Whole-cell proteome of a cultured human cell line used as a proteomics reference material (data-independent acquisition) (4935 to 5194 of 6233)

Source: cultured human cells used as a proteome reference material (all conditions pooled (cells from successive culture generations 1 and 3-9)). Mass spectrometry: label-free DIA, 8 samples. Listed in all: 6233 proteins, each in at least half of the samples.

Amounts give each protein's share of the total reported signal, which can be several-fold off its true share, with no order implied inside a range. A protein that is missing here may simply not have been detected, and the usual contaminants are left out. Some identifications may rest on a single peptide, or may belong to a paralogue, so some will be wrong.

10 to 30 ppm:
gene name	accession	name
ABHD15	Q6UXT9	Protein ABHD15
ABHD16A	O95870	Phosphatidylserine lipase ABHD16A
ACP2	P11117	Lysosomal acid phosphatase
AGPAT3	Q9NRZ7	1-acyl-sn-glycerol-3-phosphate acyltransferase gamma
ANAPC5	Q9UJX4	Anaphase-promoting complex subunit 5
ARMH3	Q5T2E6	Armadillo-like helical domain-containing protein 3
ASCC2	Q9H1I8	Activating signal cointegrator 1 complex subunit 2
ATP13A3	Q9H7F0	Polyamine-transporting ATPase 13A3
AURKB	Q96GD4	Aurora kinase B
BCL2L15	Q5TBC7	Bcl-2-like protein 15
BHLHE40	O14503	Class E basic helix-loop-helix protein 40
BIN3	Q9NQY0	Bridging integrator 3
CALCOCO2	Q13137	Calcium-binding and coiled-coil domain-containing protein 2
CCDC88A	Q3V6T2	Girdin
CD68	P34810	Macrosialin
CHAF1B	Q13112	Chromatin assembly factor 1 subunit B
CLK3	P49761	Dual specificity protein kinase CLK3
COG1	Q8WTW3	Conserved oligomeric Golgi complex subunit 1
COX15	Q7KZN9	Heme A synthase COX15
CSF1	P09603	Macrophage colony-stimulating factor 1
CXXC1	Q9P0U4	CXXC-type zinc finger protein 1
DAXX	Q9UER7	Death domain-associated protein 6
DHX35	Q9H5Z1	Probable ATP-dependent RNA helicase DHX35
FAM83G	A6ND36	Protein FAM83G
FAT1	Q14517	Protocadherin Fat 1
FGL1	Q08830	Fibrinogen-like protein 1
GALNS	P34059	N-acetylgalactosamine-6-sulfatase
GID8	Q9NWU2	Glucose-induced degradation protein 8 homolog
GOLGA7B	Q2TAP0	Golgin subfamily A member 7B
HDAC3	O15379	Histone deacetylase 3
HEATR6	Q6AI08	HEAT repeat-containing protein 6
IL13RA1	P78552	Interleukin-13 receptor subunit alpha-1
INO80B	Q9C086	INO80 complex subunit B
KCTD1	Q719H9	BTB/POZ domain-containing protein KCTD1
KIF3A	Q9Y496	Kinesin-like protein KIF3A
KIN	O60870	DNA/RNA-binding protein KIN17
KMT2A	Q03164	Histone-lysine N-methyltransferase 2A
LRRC8A	Q8IWT6	Volume-regulated anion channel subunit LRRC8A
MED22	Q15528	Mediator of RNA polymerase II transcription subunit 22
MED4	Q9NPJ6	Mediator of RNA polymerase II transcription subunit 4
METTL15	A6NJ78	12S rRNA N(4)-cytidine methyltransferase METTL15
MID1	O15344	E3 ubiquitin-protein ligase Midline-1
MITD1	Q8WV92	MIT domain-containing protein 1
MLST8	Q9BVC4	Target of rapamycin complex subunit LST8
MLYCD	O95822	Malonyl-CoA decarboxylase, mitochondrial
MOCS2	O96007	Molybdopterin synthase catalytic subunit
MPC2	O95563	Mitochondrial pyruvate carrier 2
MRPL57	Q9BQC6	Large ribosomal subunit protein mL63
MTSS1	O43312	Protein MTSS 1
NDFIP1	Q9BT67	NEDD4 family-interacting protein 1
NFAT5	O94916	Nuclear factor of activated T-cells 5
NLRP9	Q7RTR0	NACHT, LRR and PYD domains-containing protein 9
NOPCHAP1	Q8N5I9	NOP protein chaperone 1
NR3C1	P04150	Glucocorticoid receptor
NT5C3B	Q969T7	7-methylguanosine phosphate-specific 5'-nucleotidase
OAS2	P29728	2'-5'-oligoadenylate synthase 2
ORMDL3	Q8N138	ORM1-like protein 3
PANX1	Q96RD7	Pannexin-1
PDCD2	Q16342	Programmed cell death protein 2
PDPK1	O15530	3-phosphoinositide-dependent protein kinase 1
PECR	Q9BY49	Peroxisomal trans-2-enoyl-CoA reductase
PGM2L1	Q6PCE3	Glucose 1,6-bisphosphate synthase
PHF10	Q8WUB8	PHD finger protein 10
PLA2G4A	P47712	Cytosolic phospholipase A2
PLAAT3	P53816	Phospholipase A and acyltransferase 3
POU2F1	P14859	POU domain, class 2, transcription factor 1
PPHLN1	Q8NEY8	Periphilin-1
PSMG4	Q5JS54	Proteasome assembly chaperone 4
PUM2	Q8TB72	Pumilio homolog 2
RAB11FIP5	Q9BXF6	Rab11 family-interacting protein 5
RBM24/RBM38	Q9BX46	RNA-binding protein 24
RHBDD1	Q8TEB9	Rhomboid-related protein 4
RICTOR	Q6R327	Rapamycin-insensitive companion of mTOR
RPUSD2	Q8IZ73	Pseudouridylate synthase RPUSD2
SAMD4B	Q5PRF9	Protein Smaug homolog 2
SCAF8	Q9UPN6	SR-related and CTD-associated factor 8
SCRN2	Q96FV2	Secernin-2
SENP1	Q9P0U3	Sentrin-specific protease 1
SFXN4	Q6P4A7	Sideroflexin-4
SIRT3	Q9NTG7	NAD-dependent protein deacetylase sirtuin-3, mitochondrial
SLC39A14	Q15043	Metal cation symporter ZIP14
SMIM7	Q9BQ49	Small integral membrane protein 7
SNX15	Q9NRS6	Sorting nexin-15
SORBS1	Q9BX66	Sorbin and SH3 domain-containing protein 1
SPRYD7	Q5W111	SPRY domain-containing protein 7
SPTLC2	O15270	Serine palmitoyltransferase 2
SPTY2D1	Q68D10	Protein SPT2 homolog
STRIP2	Q9ULQ0	Striatin-interacting protein 2
STXBP1	P61764	Syntaxin-binding protein 1
SZRD1	Q7Z422	SUZ RNA-binding domain-containing
TAF9B	Q9HBM6	Transcription initiation factor TFIID subunit 9B
TCF25	Q9BQ70	Ribosome quality control complex subunit TCF25
TMA16	Q96EY4	Translation machinery-associated protein 16
TMEM120A	Q9BXJ8	Transmembrane protein 120A
TMEM147	Q9BVK8	BOS complex subunit TMEM147
TNIP1	Q15025	TNFAIP3-interacting protein 1
TP53BP2	Q13625	Apoptosis-stimulating of p53 protein 2
TPST1	O60507	Protein-tyrosine sulfotransferase 1
TRAFD1	O14545	TRAF-type zinc finger domain-containing protein 1
TRIM26	Q12899	Tripartite motif-containing protein 26
TSPYL1	Q9H0U9	Testis-specific Y-encoded-like protein 1
TTC13	Q8NBP0	Tetratricopeptide repeat protein 13
TTK	P33981	Dual specificity protein kinase TTK
TYK2	P29597	Non-receptor tyrosine-protein kinase TYK2
UBA52	P62987	Ubiquitin-ribosomal protein eL40 fusion protein
UBASH3B	Q8TF42	Ubiquitin-associated and SH3 domain-containing protein B
UGT1A1	P22309	UDP-glucuronosyltransferase 1A1
UQCC4	Q4G0I0	Ubiquinol-cytochrome c reductase complex assembly factor 4
VGLL4	Q14135	Transcription cofactor vestigial-like protein 4
VRK3	Q8IV63	Serine/threonine-protein kinase VRK3
WDR45B	Q5MNZ6	WD repeat domain phosphoinositide-interacting protein 3
YRDC	Q86U90	Threonylcarbamoyl-AMP synthase
ZBTB7A	O95365	Zinc finger and BTB domain-containing protein 7A
ZC3H13	Q5T200	Zinc finger CCCH domain-containing protein 13
ZFP91	Q96JP5	E3 ubiquitin-protein ligase ZFP91
ZNF143	P52747	Zinc finger protein 143
ZNF609	O15014	Zinc finger protein 609

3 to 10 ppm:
gene	protein id	description
ACVR1	Q04771	Activin receptor type-1
AMZ2	Q86W34	Archaemetzincin-2
ANAPC16	Q96DE5	Anaphase-promoting complex subunit 16
ANXA6	P08133	Annexin A6
ARHGEF28	Q8N1W1	Rho guanine nucleotide exchange factor 28
ARHGEF5	Q12774	Rho guanine nucleotide exchange factor 5
ARRDC1	Q8N5I2	Arrestin domain-containing protein 1
ATPAF1	Q5TC12	ATP synthase mitochondrial F1 complex assembly factor 1
B4GALT7	Q9UBV7	Beta-1,4-galactosyltransferase 7
BAG4	O95429	BAG family molecular chaperone regulator 4
BDH2	Q9BUT1	Dehydrogenase/reductase SDR family member 6
BLOC1S4	Q9NUP1	Biogenesis of lysosome-related organelles complex 1 subunit 4
BLTP3B	A0JNW5	Bridge-like lipid transfer protein family member 3B
BRD9	Q9H8M2	Bromodomain-containing protein 9
BRMS1	Q9HCU9	Breast cancer metastasis-suppressor 1
BSDC1	Q9NW68	BSD domain-containing protein 1
C19orf47	Q8N9M1	Uncharacterized protein C19orf47
CAMLG	P49069	Guided entry of tail-anchored proteins factor CAMLG
CASTOR2	A6NHX0	Cytosolic arginine sensor for mTORC1 subunit 2
CBLL1	Q75N03	E3 ubiquitin-protein ligase Hakai
CCDC25	Q86WR0	Coiled-coil domain-containing protein 25
CDC23	Q9UJX2	Cell division cycle protein 23 homolog
CDCA2	Q69YH5	Cell division cycle-associated protein 2
CIAO2B	Q9Y3D0	Cytosolic iron-sulfur assembly component 2B
CLEC2B	Q92478	C-type lectin domain family 2 member B
CMIP	Q8IY22	C-Maf-inducing protein
CNOT6L/CNOT6	Q96LI5	CCR4-NOT transcription complex subunit 6-like
COG6	Q9Y2V7	Conserved oligomeric Golgi complex subunit 6
COMMD1	Q8N668	COMM domain-containing protein 1
COMMD2	Q86X83	COMM domain-containing protein 2
COMMD6	Q7Z4G1	COMM domain-containing protein 6
CTU1	Q7Z7A3	Cytoplasmic tRNA 2-thiolation protein 1
DMAC1	Q96GE9	Distal membrane-arm assembly complex protein 1
DUSP4	Q13115	Dual specificity protein phosphatase 4
ECE1	P42892	Endothelin-converting enzyme 1
EEF1AKMT2	Q5JPI9	EEF1A lysine methyltransferase 2
ETNK1	Q9HBU6	Ethanolamine kinase 1
EXOC6B	Q9Y2D4	Exocyst complex component 6B
FAM3A	P98173	Protein FAM3A
FBXO21	O94952	F-box only protein 21
FHL3	Q13643	Four and a half LIM domains protein 3
FNTB	P49356	Protein farnesyltransferase subunit beta
FRK	P42685	Tyrosine-protein kinase FRK
FRYL	O94915	Protein furry homolog-like
GCNT3	O95395	Beta-1,3-galactosyl-O-glycosyl-glycoprotein beta-1,6-N-acetylglucosaminyltransferase 3
GDAP2	Q9NXN4	Ganglioside-induced differentiation-associated protein 2
GON4L	Q3T8J9	GON-4-like protein
GPATCH2	Q9NW75	G patch domain-containing protein 2
GPX4	P36969	Phospholipid hydroperoxide glutathione peroxidase GPX4
GTPBP6	O43824	Putative GTP-binding protein 6
HAUS8	Q9BT25	HAUS augmin-like complex subunit 8
HDAC6	Q9UBN7	Protein deacetylase HDAC6
HEATR5B	Q9P2D3	HEAT repeat-containing protein 5B
HMBS	P08397	Porphobilinogen deaminase
HMGN4	O00479	High mobility group nucleosome-binding domain-containing protein 4
HPS3	Q969F9	BLOC-2 complex member HPS3
IAH1	Q2TAA2	Isoamyl acetate-hydrolyzing esterase 1 homolog
IKBKB	O14920	Inhibitor of nuclear factor kappa-B kinase subunit beta
INTS11	Q5TA45	Integrator complex subunit 11
INTS9	Q9NV88	Integrator complex subunit 9
ITM2B	Q9Y287	Integral membrane protein 2B
ITPR1	Q14643	Inositol 1,4,5-trisphosphate-gated calcium channel ITPR1
KCTD10	Q9H3F6	BTB/POZ domain-containing adapter for CUL3-mediated RhoA degradation protein 3
LRRC20	Q8TCA0	Leucine-rich repeat-containing protein 20
LRSAM1	Q6UWE0	E3 ubiquitin-protein ligase LRSAM1
LYRM2	Q9NU23	LYR motif-containing protein 2
MAF1	Q9H063	Repressor of RNA polymerase III transcription MAF1 homolog
MAN1B1	Q9UKM7	Endoplasmic reticulum mannosyl-oligosaccharide 1,2-alpha-mannosidase
MAP1A	P78559	Microtubule-associated protein 1A
MAX	P61244	Protein max
MAZ	P56270	Myc-associated zinc finger protein
MED30	Q96HR3	Mediator of RNA polymerase II transcription subunit 30
MED8	Q96G25	Mediator of RNA polymerase II transcription subunit 8
MIER1	Q8N108	Mesoderm induction early response protein 1
MIS12	Q9H081	Protein MIS12 homolog
MMP7	P09237	Matrilysin
MOSPD1	Q9UJG1	Motile sperm domain-containing protein 1
MRPL30	Q8TCC3	Large ribosomal subunit protein uL30m
NCOR1	O75376	Nuclear receptor corepressor 1
NEDD1	Q8NHV4	Protein NEDD1
NFU1	Q9UMS0	NFU1 iron-sulfur cluster scaffold homolog, mitochondrial
NFXL1	Q6ZNB6	NF-X1-type zinc finger protein NFXL1
NHSL3	Q9P206	NHS-like protein 3
NTHL1	P78549	Endonuclease III-like protein 1
ORC3	Q9UBD5	Origin recognition complex subunit 3
PACS1	Q6VY07	Phosphofurin acidic cluster sorting protein 1
PARS2	Q7L3T8	Probable proline--tRNA ligase, mitochondrial
PCF11	O94913	Pre-mRNA cleavage complex 2 protein Pcf11
PDE3B	Q13370	cGMP-inhibited 3',5'-cyclic phosphodiesterase 3B
PGPEP1	Q9NXJ5	Pyroglutamyl-peptidase 1
PHKA1	P46020	Phosphorylase b kinase regulatory subunit alpha, skeletal muscle isoform
PIK3R1	P27986	Phosphatidylinositol 3-kinase regulatory subunit alpha
PKMYT1	Q99640	Membrane-associated tyrosine- and threonine-specific cdc2-inhibitory kinase
PLEKHO2	Q8TD55	Pleckstrin homology domain-containing family O member 2
PMF1	Q6P1K2	Polyamine-modulated factor 1
POLR3B	Q9NW08	DNA-directed RNA polymerase III subunit RPC2
PRIM2	P49643	DNA primase large subunit
PRMT9	Q6P2P2	Protein arginine N-methyltransferase 9
PSMB10	P40306	Proteasome subunit beta type-10
PSMC3IP	Q9P2W1	Homologous-pairing protein 2 homolog
PYGO2	Q9BRQ0	Pygopus homolog 2
RAB24	Q969Q5	Ras-related protein Rab-24
RAB38	P57729	Ras-related protein Rab-38
RAD1	O60671	Cell cycle checkpoint protein RAD1
RGN	Q15493	Regucalcin
RIOX1	Q9H6W3	Ribosomal oxygenase 1
RNF149	Q8NC42	E3 ubiquitin-protein ligase RNF149
RRP36	Q96EU6	Ribosomal RNA processing protein 36 homolog
SAMD9	Q5K651	Sterile alpha motif domain-containing protein 9
SCNM1	Q9BWG6	Sodium channel modifier 1
SDC1	P18827	Syndecan-1
SDE2	Q6IQ49	Splicing regulator SDE2
SELENOT	P62341	Thioredoxin reductase-like selenoprotein T
SIRT1	Q96EB6	NAD-dependent protein deacetylase sirtuin-1
SLAIN2	Q9P270	SLAIN motif-containing protein 2
SLC35E1	Q96K37	Solute carrier family 35 member E1
SPIRE1	Q08AE8	Protein spire homolog 1
SRCAP	Q6ZRS2	Helicase SRCAP
ST3GAL1	Q11201	CMP-N-acetylneuraminate-beta-galactosamide-alpha-2,3-sialyltransferase 1
TAF12	Q16514	Transcription initiation factor TFIID subunit 12
TARBP2	Q15633	RISC-loading complex subunit TARBP2
TERF2IP	Q9NYB0	Telomeric repeat-binding factor 2-interacting protein 1
TGS1	Q96RS0	Trimethylguanosine synthase
TJP3	O95049	Tight junction protein ZO-3
TMEM167B	Q9NRX6	Protein kish-B
TMEM177	Q53S58	Transmembrane protein 177
TOM1L2	Q6ZVM7	TOM1-like protein 2
TRIP4	Q15650	Activating signal cointegrator 1
TRMU	O75648	Mitochondrial tRNA-specific 2-thiouridylase 1
TSKU	Q8WUA8	Tsukushi
TXLNG	Q9NUQ3	Gamma-taxilin
UBR3	Q6ZT12	E3 ubiquitin-protein ligase UBR3
UEVLD	Q8IX04	Ubiquitin-conjugating enzyme E2 variant 3
USP4	Q13107	Ubiquitin carboxyl-terminal hydrolase 4
VEZT	Q9HBM0	Vezatin
WASH6P	Q9NQA3	WAS protein family homolog 6
WWP2	O00308	NEDD4-like E3 ubiquitin-protein ligase WWP2
XPO4	Q9C0E2	Exportin-4
XXYLT1	Q8NBI6	Xyloside xylosyltransferase 1
ZFAND6	Q6FIF0	AN1-type zinc finger protein 6
ZFYVE16	Q7Z3T8	Zinc finger FYVE domain-containing protein 16
ZNF384	Q8TF68	Zinc finger protein 384
ZNF512	Q96ME7	Zinc finger protein 512